## PA14_04070, DUF523 domain-containing protein in Pseudomonas aeruginosa

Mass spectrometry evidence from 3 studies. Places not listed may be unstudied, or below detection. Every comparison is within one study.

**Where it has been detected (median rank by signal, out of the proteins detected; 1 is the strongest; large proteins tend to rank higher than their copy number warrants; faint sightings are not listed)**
* cultured cells: rank 1800 of 2600 (1 study)

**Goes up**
* nutrient-replete growth vs 48 h nitrogen starvation, in Pseudomonas aeruginosa UCBPP-PA14 cells in MOPS minimal medium: 2.5x (n=4)
* 6 h vs 1 h of growth, in Pseudomonas aeruginosa PA14 liquid cultures: 1.5x (n=4)
* 10 h vs 1 h of growth, in Pseudomonas aeruginosa PA14 liquid cultures: 2.1x (n=4)

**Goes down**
* 24 h carbon starvation (after nitrogen starvation) vs 48 h nitrogen starvation, in Pseudomonas aeruginosa UCBPP-PA14 cells in MOPS minimal medium: 15x (n=4)